DDTL, D-dopachrome decarboxylase-like protein in Homo sapiens

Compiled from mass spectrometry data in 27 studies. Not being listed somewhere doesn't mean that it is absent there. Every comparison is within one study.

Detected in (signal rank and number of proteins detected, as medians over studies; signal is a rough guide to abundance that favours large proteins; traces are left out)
ACH-3P cells | rank 250 of 2600 (1 study)
perirhinal cortex | rank 480 of 4900 (1 study)
CD8+ T cell clones | rank 520 of 2800 (1 study)
motor cortex | rank 570 of 3000 (1 study)
entorhinal cortex | rank 880 of 4800 (1 study)
aortic smooth muscle cells | rank 980 of 5300 (1 study)
hippocampus | rank 980 of 5300 (1 study)
BxPC-3 cells | rank 910 of 3400 (2 studies)
CA1 region of hippocampus | rank 1200 of 5300 (1 study)
colorectal cancer organoid cells | rank 930 of 3000 (1 study)
C-33 A cells | rank 630 of 1400 (1 study)
thyroid | rank 860 of 1900 (1 study)
B-ALL cells | rank 830 of 1800 (1 study)
urinary bladder | rank 1500 of 4600 (1 study)
pancreatic cancer cell lines | rank 1500 of 3500 (1 study)
Caki-1 cells | rank 1200 of 2200 (1 study)
NB1 cells | rank 2100 of 6700 (1 study)
prostate tumor xenograft | rank 1000 of 1500 (1 study)
cartilage chondrocytes | rank 1500 of 3100 (1 study)
spleen | rank 1700 of 3200 (1 study)
dental plaque (microbial community with Homo sapiens) | rank 1600 of 2500 (1 study)
RKO cells | rank 3100 of 5200 (1 study)
osteosarcoma cells | rank 4200 of 7100 (1 study)
synovial membrane | rank 4400 of 7000 (1 study)
giant cell tumor of bone cells | rank 4700 of 7000 (1 study)
bone marrow mesenchymal stem cells | rank 4800 of 7100 (1 study)
osteoblasts | rank 4800 of 7100 (1 study)
mesenchymal stem cells | rank 4700 of 6800 (1 study)

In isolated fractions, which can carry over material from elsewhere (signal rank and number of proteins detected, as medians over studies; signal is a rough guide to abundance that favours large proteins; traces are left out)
myotubes, culture medium | rank 520 of 2500 (1 study)

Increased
RS-35d (20 µM, 24 h) vs DMSO vehicle, in human BxPC-3 pancreatic ductal adenocarcinoma cells: 1.7-fold (n=3)

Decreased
50 µM mitragynine (24 h) vs DMSO vehicle, in human HT-29 colorectal adenocarcinoma cells: 1.8-fold (n=5)
diabetic kidney disease vs non-diseased kidney, in formalin-fixed paraffin-embedded kidney explant tissue from humans: 1.7-fold (n=5)

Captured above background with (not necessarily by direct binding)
alkyne probe ABP816 pull-down vs DMSO, in streptavidin pull-downs of probe-labelled HEK293 cell lysate: quantified only in Probe ABP816 (n=3)